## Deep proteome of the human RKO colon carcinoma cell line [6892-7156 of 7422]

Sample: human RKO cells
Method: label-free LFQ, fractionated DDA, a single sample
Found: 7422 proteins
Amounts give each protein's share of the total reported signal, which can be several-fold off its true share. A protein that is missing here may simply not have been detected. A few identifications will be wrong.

UPF0547 protein C16orf87 (C16orf87) [Q6PH81]: 1.3 ppm; Zinc finger and BTB domain-containing protein 34 (ZBTB34) [Q8NCN2]: 1.3 ppm; Cdc42 effector protein 4 (CDC42EP4) [Q9H3Q1]: 1.3 ppm; Protein O-linked-mannose beta-1,2-N-acetylglucosaminyltransferase 1 (POMGNT1) [Q8WZA1]: 1.3 ppm; WD repeat domain phosphoinositide-interacting protein 1 (WIPI1) [Q5MNZ9]: 1.3 ppm; KICSTOR complex protein kaptin (KPTN) [Q9Y664]: 1.3 ppm; Transmembrane and coiled-coil domain-containing protein 4 (TMCO4) [Q5TGY1]: 1.3 ppm; Centrosomal protein CCDC61 (CCDC61) [Q9Y6R9]: 1.3 ppm; Protein moonraker (KIAA0753) [Q2KHM9]: 1.3 ppm; Pleckstrin homology domain-containing family H member 3 (PLEKHH3) [Q7Z736]: 1.3 ppm; Mitochondrial fission regulator 2 (MTFR2) [Q6P444]: 1.3 ppm; E3 ubiquitin-protein ligase TRIM41 (TRIM41) [Q8WV44]: 1.3 ppm; ANKHD1-EIF4EBP3 readthrough (ANKHD1-EIF4EBP3) [H7C0V5]: 1.3 ppm; Intraflagellar transport protein 57 homolog (IFT57) [Q9NWB7]: 1.3 ppm; ADP-ribosylation factor-like protein 6-interacting protein 6 (ARL6IP6) [Q8N6S5]: 1.3 ppm.
Very long chain fatty acid elongase 1 (ELOVL1) [Q9BW60]: 1.3 ppm; Bromo adjacent homology domain-containing 1 protein (BAHD1) [Q8TBE0]: 1.3 ppm; Nuclear body protein SP140-like protein (SP140L) [Q9H930]: 1.3 ppm; Cotranscriptional regulator ARB2A (ARB2A) [Q8WUF8]: 1.3 ppm; UL16-binding protein 3 (ULBP3) [Q9BZM4]: 1.3 ppm; Kelch-like protein 25 (KLHL25) [Q9H0H3]: 1.3 ppm; cDNA FLJ50940, highly similar to PHD finger protein 6 (B4E138): 1.3 ppm; Differentially expressed in FDCP 8 homolog (DEF8) [Q6ZN54]: 1.3 ppm; Zinc finger TRAF-type-containing protein 1 (ZFTRAF1) [P0DTL6]: 1.3 ppm; cDNA FLJ53677, highly similar to Drebrin-like protein (B4DXL9): 1.3 ppm; M-phase inducer phosphatase 2 (CDC25B) [P30305]: 1.3 ppm; Ribosomal protein S6 kinase alpha-5 (RPS6KA5) [O75582]: 1.3 ppm; Centromere protein N (CENPN) [Q96H22]: 1.3 ppm; Low-density lipoprotein receptor-related protein 12 (LRP12) [Q9Y561]: 1.3 ppm; Intermediate conductance calcium-activated potassium channel protein 4 (KCNN4) [O15554]: 1.3 ppm.
Oxysterol-binding protein-related protein 5 (OSBPL5) [Q9H0X9]: 1.3 ppm; SWI/SNF-related matrix-associated actin-dependent regulator of chromatin subfamily E member 1-related (HMG20B) [Q9P0W2]: 1.3 ppm; Threonine--tRNA ligase 2, cytoplasmic (TARS3) [A2RTX5]: 1.3 ppm; Alsin (ALS2) [Q96Q42]: 1.3 ppm; Zinc finger protein 335 (ZNF335) [Q9H4Z2]: 1.3 ppm; Protein DOP1A (DOP1A) [Q5JWR5]: 1.2 ppm; F-box only protein 42 (FBXO42) [Q6P3S6]: 1.2 ppm; Pituitary homeobox 1 (PITX1) [P78337]: 1.2 ppm; TBC domain-containing protein kinase-like protein (TBCK) [Q8TEA7]: 1.2 ppm; SUMO-interacting motif-containing protein 1 (SIMC1) [Q8NDZ2]: 1.2 ppm; Ras-related protein Rab-4B (RAB4B) [P61018]: 1.2 ppm; Embigin (EMB) [Q6PCB8]: 1.2 ppm; ADP-ribosylhydrolase ARH1 (ADPRH) [P54922]: 1.2 ppm; Proton-activated chloride channel (PACC1) [Q9H813]: 1.2 ppm; UDP-N-acetylglucosamine transferase subunit ALG14 (ALG14) [Q96F25]: 1.2 ppm.
PR domain zinc finger protein 2 (PRDM2) [Q13029]: 1.2 ppm; ER degradation-enhancing alpha-mannosidase-like protein 2 (EDEM2) [Q9BV94]: 1.2 ppm; RING finger protein 37 (UBOX5) [O94941]: 1.2 ppm; cDNA FLJ10890 fis, clone NT2RP4002071 (Q9NV73): 1.2 ppm; Period circadian protein homolog 2 (PER2) [O15055]: 1.2 ppm; Serine/threonine-protein kinase Sgk3 (SGK3) [Q96BR1]: 1.2 ppm; Serine/threonine/tyrosine-interacting protein (STYX) [Q8WUJ0]: 1.2 ppm; Intraflagellar transport protein 56 (IFT56) [A0AVF1]: 1.2 ppm; Zinc finger protein 654 (ZNF654) [Q8IZM8]: 1.2 ppm; Trophoblast glycoprotein (TPBG) [Q13641]: 1.2 ppm; Protein Jade-3 (JADE3) [Q92613]: 1.2 ppm; Speckle-type POZ protein (SPOP) [O43791]: 1.2 ppm; Presenilin-associated rhomboid-like protein, mitochondrial (PARL) [Q9H300]: 1.2 ppm; Triple QxxK/R motif-containing protein (TRIQK) [Q629K1]: 1.2 ppm; RILP-like protein 2 (RILPL2) [Q969X0]: 1.2 ppm.
Protein canopy homolog 4 (CNPY4) [Q8N129]: 1.2 ppm; E3 ubiquitin-protein ligase UBR3 (UBR3) [Q6ZT12]: 1.2 ppm; Inhibitor of growth protein 1 (ING1) [Q9UK53]: 1.2 ppm; Ankyrin repeat domain-containing protein 49 (ANKRD49) [Q8WVL7]: 1.2 ppm; Zinc finger protein 250 (ZNF250) [P15622]: 1.2 ppm; Sodium/hydrogen exchanger 7 (SLC9A7) [Q96T83]: 1.2 ppm; Protein phosphatase 1 regulatory subunit 26 (PPP1R26) [Q5T8A7]: 1.2 ppm; DNA repair and recombination protein RAD54-like (RAD54L) [Q92698]: 1.2 ppm; Uroporphyrinogen-III synthase (Mgu) [P10746]: 1.2 ppm; Tubulin epsilon and delta complex protein 1 (TEDC1) [Q86SX3]: 1.2 ppm; Kelch domain-containing protein 2 (KLHDC2) [Q9Y2U9]: 1.2 ppm; Cysteine protease ATG4A (ATG4A) [Q8WYN0]: 1.2 ppm; Zinc finger protein 239 (ZNF239) [Q16600]: 1.2 ppm; Zinc finger protein ZXDC (ZXDC) [Q2QGD7]: 1.2 ppm; Solute carrier family 53 member 1 (XPR1) [Q9UBH6]: 1.2 ppm.
Protein FAM117B (FAM117B) [Q6P1L5]: 1.2 ppm; Ephrin type-B receptor 2 (EPHB2) [P29323]: 1.2 ppm; Sphingomyelin phosphodiesterase 2 (SMPD2) [O60906]: 1.2 ppm; Zinc finger protein 616 (ZNF616) [Q08AN1]: 1.2 ppm; Acyl-coenzyme A thioesterase MBLAC2 (MBLAC2) [Q68D91]: 1.2 ppm; DnaJ homolog subfamily B member 9 (DNAJB9) [Q9UBS3]: 1.2 ppm; BCL-6 corepressor (BCOR) [Q6W2J9]: 1.2 ppm; GPI-N-acetylgalactosamine transferase PGAP4 (PGAP4) [Q9BRR3]: 1.2 ppm; Glycoprotein endo-alpha-1,2-mannosidase (MANEA) [Q5SRI9]: 1.2 ppm; Bifunctional heparan sulfate N-deacetylase/N-sulfotransferase 1 (NDST1) [P52848]: 1.2 ppm; Transmembrane ascorbate-dependent reductase CYB561 (CYB561) [P49447]: 1.2 ppm; Inactive histone-lysine N-methyltransferase 2E (KMT2E) [Q8IZD2]: 1.2 ppm; Transmembrane protein 120B (TMEM120B) [A0PK00]: 1.2 ppm; Probable E3 ubiquitin-protein ligase HERC3 (HERC3) [Q15034]: 1.2 ppm; BRCA1-A complex subunit Abraxas 1 (ABRAXAS1) [Q6UWZ7]: 1.2 ppm.
Sialate O-acetylesterase (SIAE) [Q9HAT2]: 1.2 ppm; Transmembrane and coiled-coil domains protein 1 (TMCC1) [O94876]: 1.2 ppm; PACRG-like protein (PACRGL) [Q8N7B6]: 1.2 ppm; Adenylate cyclase type 6 (ADCY6) [O43306]: 1.2 ppm; Methionine aminopeptidase 1D, mitochondrial (METAP1D) [Q6UB28]: 1.2 ppm; Ubiquitin carboxyl-terminal hydrolase 46 (USP46) [P62068]: 1.1 ppm; (Lyso)-N-acylphosphatidylethanolamine lipase (ABHD4) [Q8TB40]: 1.1 ppm; Sperm surface protein Sp17 (SPA17) [Q15506]: 1.1 ppm; Anaphase-promoting complex subunit 16 (ANAPC16) [Q96DE5]: 1.1 ppm; Protein AF-17 (MLLT6) [P55198]: 1.1 ppm; Small VCP/p97-interacting protein (SVIP) [Q8NHG7]: 1.1 ppm; Low-density lipoprotein receptor-related protein 10 (LRP10) [Q7Z4F1]: 1.1 ppm; Protein ABHD18 (ABHD18) [Q0P651]: 1.1 ppm; U2 small nuclear ribonucleoprotein auxiliary factor 35 kDa subunit-related protein 2 (ZRSR2/ZRSR2P1) [Q15696]: 1.1 ppm; TRAF family member-associated NF-kappa-B activator (TANK) [Q92844]: 1.1 ppm.
Phospholipid hydroperoxide glutathione peroxidase GPX4 (GPX4) [P36969]: 1.1 ppm; Full-length cDNA clone CS0DJ014YO21 of T cells (Jurkat cell line) of Homo sapiens (human) (Q86T04): 1.1 ppm; Transmembrane anterior posterior transformation protein 1 homolog (TAPT1) [Q6NXT6]: 1.1 ppm; Zinc finger protein 417 (ZNF417) [Q8TAU3]: 1.1 ppm; Trafficking protein particle complex subunit 14 (TRAPPC14) [Q8WVR3]: 1.1 ppm; Intraflagellar transport protein 140 homolog (IFT140) [Q96RY7]: 1.1 ppm; Protein arginine N-methyltransferase 6 (PRMT6) [Q96LA8]: 1.1 ppm; Zinc finger protein 286A (ZNF286A/ZNF286B) [Q9HBT8]: 1.1 ppm; Probable inactive tRNA-specific adenosine deaminase-like protein 3 (ADAT3) [Q96EY9]: 1.1 ppm; Sentrin-specific protease 5 (SENP5) [Q96HI0]: 1.1 ppm; Intraflagellar transport protein 52 homolog (IFT52) [Q9Y366]: 1.1 ppm; Cell cycle regulator of non-homologous end joining (CYREN) [Q9BWK5]: 1.1 ppm; Secretion-regulating guanine nucleotide exchange factor (SERGEF) [Q9UGK8]: 1.1 ppm; Kelch-like protein 26 (KLHL26) [Q53HC5]: 1.1 ppm; Transient receptor potential cation channel subfamily M member 7 (TRPM7) [Q96QT4]: 1.1 ppm.
Transcription factor E2F5 (E2F5) [Q15329]: 1.1 ppm; Tropomodulin-2 (TMOD2) [Q9NZR1]: 1.1 ppm; RE1-silencing transcription factor (REST) [Q13127]: 1.1 ppm; Coiled-coil domain-containing protein 14 (CCDC14) [Q49A88]: 1.1 ppm; Transmembrane protein 161B (TMEM161B) [Q8NDZ6]: 1.1 ppm; MOB kinase activator 3A (MOB3A) [Q96BX8]: 1.1 ppm; Vesicle-associated membrane protein 4 (VAMP4) [O75379]: 1.1 ppm; Probable ribonuclease ZC3H12C (ZC3H12C) [Q9C0D7]: 1.1 ppm; KICSTOR complex protein ITFG2 (ITFG2) [Q969R8]: 1.1 ppm; Coiled-coil domain-containing protein 167 (CCDC167) [Q9P0B6]: 1.1 ppm; NF-kappa-B inhibitor-like protein 1 (NFKBIL1) [Q9UBC1]: 1.1 ppm; Zinc finger BED domain-containing protein 5 (ZBED5) [Q49AG3]: 1.1 ppm; Guanine nucleotide-binding protein subunit alpha-12 (GNA12) [Q03113]: 1.1 ppm; cAMP-dependent protein kinase inhibitor gamma (PKIG) [Q9Y2B9]: 1.1 ppm; GDP-fucose protein O-fucosyltransferase 4 (FUT11) [Q495W5]: 1.1 ppm.
Serine/threonine-protein phosphatase 2A regulatory subunit B'' subunit gamma (PPP2R3C) [Q969Q6]: 1.1 ppm; Calcium/calmodulin-dependent protein kinase II inhibitor 1 (CAMK2N1) [Q7Z7J9]: 1.1 ppm; Required for excision 1-B domain-containing protein (REX1BD) [Q96EN9]: 1.1 ppm; Nucleus accumbens-associated protein 2 (NACC2) [Q96BF6]: 1.1 ppm; Adenylate cyclase type 3 (ADCY3) [O60266]: 1.1 ppm; type I protein arginine methyltransferase (HRMT1L2) [Q5U8W9]: 1.1 ppm; Phosphatidylinositol 5-phosphate 4-kinase type-2 alpha (PIP4K2A) [P48426]: 1.1 ppm; DmX-like protein 1 (DMXL1) [Q9Y485]: 1.1 ppm; FK506-binding protein-like (FKBPL) [Q9UIM3]: 1.1 ppm; Tumor necrosis factor receptor superfamily member 12A (TNFRSF12A) [Q9NP84]: 1.1 ppm; Heparanase (HPSE) [Q9Y251]: 1.1 ppm; Kinesin light chain (E7EVH7): 1.1 ppm; Leucine-rich repeat and coiled-coil domain-containing protein 1 (B4DV06): 1.1 ppm; Eukaryotic translation initiation factor 4E type 3 (EIF4E3) [Q8N5X7]: 1.1 ppm; DNA-directed primase/polymerase protein (PRIMPOL) [Q96LW4]: 1.1 ppm.
Serine/threonine-protein kinase LATS1 (LATS1) [O95835]: 1.1 ppm; RecQ-mediated genome instability protein 1 (RMI1) [Q9H9A7]: 1.1 ppm; 3'-5' RNA nuclease TATDN2 (TATDN2) [Q93075]: 1.1 ppm; Inositol-trisphosphate 3-kinase C (ITPKC) [Q96DU7]: 1.1 ppm; snRNA-activating protein complex subunit 5 (SNAPC5) [O75971]: 1.1 ppm; Ribosomal protein S6 kinase delta-1 (RPS6KC1) [Q96S38]: 1.1 ppm; non-specific serine/threonine protein kinase (B4E2V3): 1.1 ppm; DDB1- and CUL4-associated factor 6 (DCAF6) [Q58WW2]: 1.1 ppm; Deoxyribonuclease TATDN3 (TATDN3) [Q17R31]: 1 ppm; PHD finger protein 12 (PHF12) [Q96QT6]: 1 ppm; Trichoplein keratin filament-binding protein (TCHP) [Q9BT92]: 1 ppm; BTB/POZ domain-containing protein KCTD17 (KCTD17) [Q8N5Z5]: 1 ppm; Cholinephosphotransferase 1 (CHPT1) [Q8WUD6]: 1 ppm; Metaxin-3 (MTX3) [Q5HYI7]: 1 ppm; Beta-secretase 2 (BACE2) [Q9Y5Z0]: 1 ppm.
Exostosin-1 (EXT1) [Q16394]: 1 ppm; Adiponectin receptor protein 1 (ADIPOR1) [Q96A54]: 1 ppm; Fanconi anemia group A protein (FANCA) [O15360]: 1 ppm; Succinate dehydrogenase assembly factor 2, mitochondrial (SDHAF2) [Q9NX18]: 1 ppm; Maestro heat-like repeat-containing protein family member 1 (MROH1) [Q8NDA8]: 1 ppm; TLC domain-containing protein 4 (TLCD4) [Q96MV1]: 1 ppm; [Pyruvate dehydrogenase (acetyl-transferring)] kinase isozyme 2, mitochondrial (PDK2) [Q15119]: 1 ppm; Homologous recombination OB-fold protein (HROB) [Q8N3J3]: 1 ppm; E3 ubiquitin-protein ligase TRIM37 (TRIM37) [O94972]: 1 ppm; Bromodomain-containing protein 9 (BRD9) [Q9H8M2]: 1 ppm; Major facilitator superfamily domain-containing protein 8 (MFSD8) [Q8NHS3]: 1 ppm; Zinc finger protein 64 (ZFP64) [Q9NTW7]: 1 ppm; TBC1 domain family member 12 (TBC1D12) [O60347]: 1 ppm; N-acylethanolamine-hydrolyzing acid amidase (NAAA) [Q02083]: 1 ppm; Xyloside xylosyltransferase 1 (XXYLT1) [Q8NBI6]: 1 ppm.
Centromere protein O (CENPO) [Q9BU64]: 1 ppm; Protein C19orf12 (C19orf12) [Q9NSK7]: 1 ppm; Selenoprotein N (SELENON) [Q9NZV5]: 1 ppm; Divergent protein kinase domain 2A (DIPK2A) [Q8NDZ4]: 1 ppm; Adenine DNA glycosylase (MUTYH) [Q9UIF7]: 1 ppm; Kynurenine--oxoglutarate transaminase 1 (KYAT1) [Q16773]: 1 ppm; Tax1-binding protein 1 (TAX1BP1) [Q86VP1]: 1 ppm; Beta-1,3-N-acetylglucosaminyltransferase radical fringe (RFNG) [Q9Y644]: 0.99 ppm; Solute carrier family 25 member 33 (SLC25A33) [Q9BSK2]: 0.99 ppm; E3 ubiquitin-protein ligase RNF168 (RNF168) [Q8IYW5]: 0.99 ppm; Pre-B-cell leukemia transcription factor 3 (PBX3) [P40426]: 0.99 ppm; Pleckstrin homology domain-containing family G member 2 (PLEKHG2) [Q9H7P9]: 0.99 ppm; Solute carrier family 25 member 44 (SLC25A44) [Q96H78]: 0.99 ppm; Ras-specific guanine nucleotide-releasing factor RalGPS2 (RALGPS2) [Q86X27]: 0.98 ppm; Opioid growth factor receptor-like protein 1 (OGFRL1) [Q5TC84]: 0.98 ppm.
Homeobox-containing protein 1 (HMBOX1) [Q6NT76]: 0.98 ppm; Dehydrodolichyl diphosphate synthase complex subunit NUS1 (NUS1) [Q96E22]: 0.98 ppm; Uncharacterized aarF domain-containing protein kinase 5 (ADCK5) [Q3MIX3]: 0.98 ppm; Regulator of microtubule dynamics protein 2 (RMDN2) [Q96LZ7]: 0.98 ppm; LysM and putative peptidoglycan-binding domain-containing protein 3 (LYSMD3) [Q7Z3D4]: 0.97 ppm; Kelch domain-containing protein 3 (KLHDC3) [Q9BQ90]: 0.97 ppm; Dematin (DMTN) [Q08495]: 0.97 ppm; Ubiquitin-conjugating enzyme E2 Q2 (UBE2Q2) [Q8WVN8]: 0.97 ppm; Cullin-7 (CUL7) [Q14999]: 0.97 ppm; Ras-related protein Rab-36 (RAB36) [O95755]: 0.96 ppm; Mitoguardin 1 (MIGA1) [Q8NAN2]: 0.96 ppm; G1/S-specific cyclin-D1 (CCND1) [P24385]: 0.96 ppm; Insulin receptor (INSR) [P06213]: 0.96 ppm; Myocardin-related transcription factor B (MRTFB) [Q9ULH7]: 0.96 ppm; Receptor-type tyrosine-protein phosphatase epsilon (PTPRE) [P23469]: 0.96 ppm.
Uncharacterized protein C6orf136 (C6orf136) [Q5SQH8]: 0.95 ppm; Pleckstrin homology domain-containing family A member 8 (PLEKHA8) [Q96JA3]: 0.95 ppm; Max-binding protein MNT (MNT) [Q99583]: 0.95 ppm; R3H domain-containing protein 2 (R3HDM2) [Q9Y2K5]: 0.95 ppm; Protein fantom (RPGRIP1L) [Q68CZ1]: 0.95 ppm; Zinc finger protein 292 (ZNF292) [O60281]: 0.95 ppm; Two pore channel protein 2 (TPCN2) [Q8NHX9]: 0.94 ppm; Spermine oxidase (SMOX) [Q9NWM0]: 0.94 ppm; F-box/SPRY domain-containing protein 1 (FBXO45) [P0C2W1]: 0.94 ppm; SEC14 domain and spectrin repeat-containing protein 1 (SESTD1) [Q86VW0]: 0.94 ppm; STE20-related kinase adapter protein alpha (STRADA) [Q7RTN6]: 0.94 ppm; Battenin (CLN3) [Q13286]: 0.94 ppm; Dual specificity protein phosphatase 22 (DUSP22) [Q9NRW4]: 0.94 ppm; MOB kinase activator 1B (MOB1B) [Q7L9L4]: 0.94 ppm; 5'-3' exonuclease PLD3 (PLD3) [Q8IV08]: 0.94 ppm.
TIR domain-containing adapter molecule 1 (TICAM1) [Q8IUC6]: 0.93 ppm; Tetratricopeptide repeat protein 21B (TTC21B) [Q7Z4L5]: 0.93 ppm; S phase cyclin A-associated protein in the endoplasmic reticulum (SCAPER) [Q9BY12]: 0.93 ppm; Tyrosine-protein phosphatase non-receptor type 14 (PTPN14) [Q15678]: 0.93 ppm; TBC1 domain family member 14 (TBC1D14) [Q9P2M4]: 0.93 ppm; Pyroglutamyl-peptidase 1 (PGPEP1) [Q9NXJ5]: 0.93 ppm; Protein DENND6A (DENND6A) [Q8IWF6]: 0.93 ppm; TBC1 domain family member 25 (TBC1D25) [Q3MII6]: 0.93 ppm; WD repeat-containing protein 25 (WDR25) [Q64LD2]: 0.92 ppm; Sorting nexin-25 (SNX25) [Q9H3E2]: 0.92 ppm; Zinc finger and BTB domain-containing protein 17 (ZBTB17) [Q13105]: 0.92 ppm; Synaptonemal complex protein 1 (SYCP1) [Q15431]: 0.92 ppm; NHS-like protein 3 (NHSL3) [Q9P206]: 0.91 ppm; E3 SUMO-protein ligase KIAA1586 (KIAA1586) [Q9HCI6]: 0.91 ppm; Hornerin (HRNR) [Q86YZ3]: 0.91 ppm.
Microspherule protein 1 (MCRS1) [Q96EZ8]: 0.91 ppm; Cytoplasmic dynein 2 intermediate chain 1 (DYNC2I1) [Q8WVS4]: 0.91 ppm; PHD finger protein 20 (PHF20) [Q9BVI0]: 0.91 ppm; Protein rogdi homolog (ROGDI) [Q9GZN7]: 0.91 ppm; TATA box-binding protein-associated factor RNA polymerase I subunit A (TAF1A) [Q15573]: 0.9 ppm; NADP-dependent malic enzyme, mitochondrial (ME3) [Q16798]: 0.9 ppm; StAR-related lipid transfer protein 4 (STARD4) [Q96DR4]: 0.9 ppm; Polycomb group RING finger protein 3 (PCGF3) [Q3KNV8]: 0.9 ppm; Transcription factor MafG (MAFG) [O15525]: 0.9 ppm; Neugrin (NGRN) [Q9NPE2]: 0.9 ppm; Hydroxyacylglutathione hydrolase-like protein (HAGHL) [Q6PII5]: 0.9 ppm; Pleckstrin homology domain-containing family A member 3 (PLEKHA3) [Q9HB20]: 0.89 ppm; E3 ubiquitin-protein ligase RNF130 (RNF130) [Q86XS8]: 0.89 ppm; Protein FAM76A (FAM76A) [Q8TAV0]: 0.89 ppm; DNA-directed RNA polymerase III subunit RPC10 (POLR3K) [Q9Y2Y1]: 0.89 ppm.
RecQ-mediated genome instability protein 2 (RMI2) [Q96E14]: 0.89 ppm; Coiled-coil domain-containing protein 71 (CCDC71) [Q8IV32]: 0.89 ppm; Enhancer of polycomb homolog 2 (EPC2) [Q52LR7]: 0.88 ppm; Bromodomain adjacent to zinc finger domain protein 2B (BAZ2B) [Q9UIF8]: 0.88 ppm; Agrin (AGRN) [O00468]: 0.88 ppm; Secreted and transmembrane protein 1 (SECTM1) [Q8WVN6]: 0.88 ppm; Neuropilin-1 (NRP1) [O14786]: 0.88 ppm; InaD-like protein (PATJ) [Q8NI35]: 0.88 ppm; Phosphatidate phosphatase LPIN2 (LPIN2) [Q92539]: 0.88 ppm; Cilia- and flagella-associated protein 418 (CFAP418) [Q96NL8]: 0.87 ppm.